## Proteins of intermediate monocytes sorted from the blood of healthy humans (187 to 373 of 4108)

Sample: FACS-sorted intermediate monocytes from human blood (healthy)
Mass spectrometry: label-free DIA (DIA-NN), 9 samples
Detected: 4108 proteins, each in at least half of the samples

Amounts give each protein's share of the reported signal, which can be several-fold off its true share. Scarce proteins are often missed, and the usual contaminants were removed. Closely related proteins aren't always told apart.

| symbol | share (ppm) | found in |
| --- | --- | --- |
| GLUD1 | 580 | 9/9 |
| NPM1 | 580 | 9/9 |
| NONO | 570 | 9/9 |
| C3 | 570 | 9/9 |
| RPS16 | 570 | 9/9 |
| SERPINB9 | 560 | 9/9 |
| SFPQ | 560 | 9/9 |
| CTSD | 560 | 9/9 |
| RPL5 | 560 | 9/9 |
| H2AC7/H2AC20 | 560 | 9/9 |
| TLN1 | 550 | 9/9 |
| CTSG | 550 | 9/9 |
| RPL27 | 550 | 9/9 |
| LDHB | 550 | 9/9 |
| RPS19 | 550 | 9/9 |
| ARF4 | 540 | 9/9 |
| KCTD12 | 540 | 9/9 |
| RPL13A | 540 | 9/9 |
| UBA1 | 530 | 9/9 |
| LMNB2 | 530 | 9/9 |
| HLA-A | 520 | 9/9 |
| RPS20 | 520 | 9/9 |
| PLEC | 520 | 9/9 |
| OGDH | 520 | 9/9 |
| VCP | 510 | 9/9 |
| RACK1 | 510 | 9/9 |
| RPS24 | 510 | 9/9 |
| RPL15 | 510 | 9/9 |
| RNH1 | 510 | 9/9 |
| ASAH1 | 510 | 9/9 |
| EFL1 | 500 | 9/9 |
| HP1BP3 | 500 | 9/9 |
| RPS13 | 500 | 9/9 |
| F13A1 | 500 | 9/9 |
| MYL9 | 500 | 9/9 |
| PTGES3 | 490 | 9/9 |
| CANX | 490 | 9/9 |
| GDI2 | 490 | 9/9 |
| PCBP1 | 490 | 9/9 |
| S100A11 | 490 | 9/9 |
| APEX1 | 490 | 9/9 |
| RPL17 | 490 | 9/9 |
| CLIC1 | 490 | 9/9 |
| PCBP3/PCBP1/PCBP2 | 490 | 9/9 |
| RPS2 | 480 | 9/9 |
| FGB | 480 | 9/9 |
| HADHB | 480 | 9/9 |
| DEK | 470 | 9/9 |
| CAT | 470 | 9/9 |
| FMNL1 | 470 | 9/9 |
| RPL23 | 460 | 9/9 |
| TUBB1 | 460 | 9/9 |
| RAB11A/RAB11B | 460 | 9/9 |
| LBR | 460 | 9/9 |
| A2M | 460 | 9/9 |
| TUBB4A/TUBB/TUBB4B/… | 450 | 9/9 |
| HCK | 450 | 9/9 |
| RPL3 | 450 | 9/9 |
| RPL34 | 450 | 9/9 |
| RPL36A/RPL36AL | 450 | 9/9 |
| TMA7 | 440 | 9/9 |
| SEC22B | 440 | 9/9 |
| RPL28 | 440 | 9/9 |
| G6PD | 440 | 9/9 |
| HADHA | 440 | 9/9 |
| MYO1F | 440 | 9/9 |
| VCL | 430 | 9/9 |
| PSMA7 | 430 | 9/9 |
| FLNB | 430 | 9/9 |
| FBP1 | 430 | 9/9 |
| ACTA1 | 430 | 9/9 |
| CTSZ | 430 | 9/9 |
| GC | 430 | 9/9 |
| HMGA1 | 430 | 9/9 |
| RPL35A | 430 | 9/9 |
| XRCC5 | 430 | 9/9 |
| RPL18A | 420 | 9/9 |
| RPL11 | 420 | 9/9 |
| PSMA6 | 420 | 9/9 |
| NANS | 420 | 9/9 |
| VASP | 420 | 9/9 |
| DPYSL2 | 420 | 9/9 |
| HNRNPH1 | 420 | 9/9 |
| BCAP31 | 420 | 9/9 |
| AMPD3 | 420 | 9/9 |
| MYL6B/MYL6 | 420 | 9/9 |
| TMEM109 | 410 | 9/9 |
| CYBB | 410 | 9/9 |
| IGFBP2 | 410 | 9/9 |
| IDH2 | 410 | 9/9 |
| PA2G4 | 410 | 9/9 |
| RPS11 | 410 | 9/9 |
| RPL9 | 410 | 9/9 |
| SULT1A1 | 400 | 9/9 |
| EEF1G | 400 | 9/9 |
| PSMA4 | 400 | 9/9 |
| SRSF7 | 400 | 9/9 |
| RPL32 | 400 | 9/9 |
| SRP14 | 400 | 9/9 |
| PRDX1 | 400 | 9/9 |
| ALDH3A2 | 400 | 9/9 |
| PTMA | 390 | 9/9 |
| EFHD2 | 390 | 9/9 |
| APOC2 | 390 | 9/9 |
| RPL10 | 390 | 9/9 |
| HCLS1 | 390 | 9/9 |
| VPS26A | 380 | 9/9 |
| LGALS1 | 380 | 9/9 |
| SNRPD3 | 380 | 9/9 |
| RPS5 | 380 | 9/9 |
| TUBB4B | 380 | 9/9 |
| NAGK | 380 | 9/9 |
| RPS15A | 380 | 9/9 |
| U2AF1 | 380 | 9/9 |
| CNDP2 | 380 | 9/9 |
| STK10 | 380 | 9/9 |
| CYBA | 370 | 9/9 |
| PSMA1 | 370 | 9/9 |
| DDX5 | 370 | 9/9 |
| ATP1A1 | 370 | 9/9 |
| ATP5F1C | 370 | 9/9 |
| PPP1CC/PPP1CA/PPP1CB | 370 | 9/9 |
| CAPN1 | 360 | 9/9 |
| NOP56 | 360 | 9/9 |
| TF | 360 | 9/9 |
| IDH1 | 360 | 9/9 |
| C5AR1 | 360 | 9/9 |
| TUBAL3/TUBA4A/TUBA1C/… | 360 | 9/9 |
| CCT7 | 360 | 9/9 |
| HNRNPUL2 | 350 | 9/9 |
| SYNCRIP | 350 | 9/9 |
| SNRNP70 | 350 | 9/9 |
| YWHAB | 350 | 9/9 |
| BLVRB | 350 | 9/9 |
| RHOG | 350 | 9/9 |
| CASP1 | 350 | 9/9 |
| POSTN | 350 | 9/9 |
| HNRNPH2 | 350 | 9/9 |
| ARL8A/ARL8B | 340 | 9/9 |
| TRA2B | 340 | 9/9 |
| IQGAP2 | 340 | 9/9 |
| MVP | 340 | 9/9 |
| RPL24 | 340 | 9/9 |
| PARK7 | 330 | 9/9 |
| HK1 | 330 | 9/9 |
| PDIA4 | 330 | 9/9 |
| TMEM63A | 330 | 9/9 |
| HVCN1 | 330 | 9/9 |
| ITIH2 | 330 | 9/9 |
| CCT8 | 330 | 9/9 |
| HSPA9 | 330 | 9/9 |
| YWHAG | 330 | 9/9 |
| CORO1B | 330 | 9/9 |
| NOP58 | 330 | 9/9 |
| P4HB | 330 | 9/9 |
| CSK | 330 | 9/9 |
| PEBP1 | 320 | 9/9 |
| FBL | 320 | 9/9 |
| TRABD | 320 | 8/9 |
| CTSB | 320 | 9/9 |
| NIT2 | 320 | 8/9 |
| RPL12 | 320 | 9/9 |
| VDAC2 | 320 | 9/9 |
| DDX39B | 320 | 9/9 |
| NME1/NME2 | 320 | 9/9 |
| SQOR | 320 | 9/9 |
| ALDH2 | 320 | 9/9 |
| RNPS1 | 310 | 9/9 |
| CAST | 310 | 9/9 |
| SSB | 310 | 9/9 |
| NCF1B/NCF1C/NCF1 | 310 | 9/9 |
| CCT4 | 310 | 9/9 |
| PGM1 | 310 | 9/9 |
| RAC1 | 310 | 9/9 |
| RPL21 | 310 | 9/9 |
| NUCKS1 | 300 | 9/9 |
| RAP1GAP2 | 300 | 9/9 |
| ATP6V1B2 | 300 | 9/9 |
| HDGF | 300 | 9/9 |
| RPS4Y1/RPS4X | 300 | 9/9 |
| GSTO1 | 300 | 9/9 |
| FKBP1A | 300 | 9/9 |
| GMDS | 290 | 9/9 |
| TAGLN2 | 290 | 9/9 |
| AZU1 | 290 | 9/9 |
| RTN4 | 290 | 9/9 |
| TYMP | 290 | 9/9 |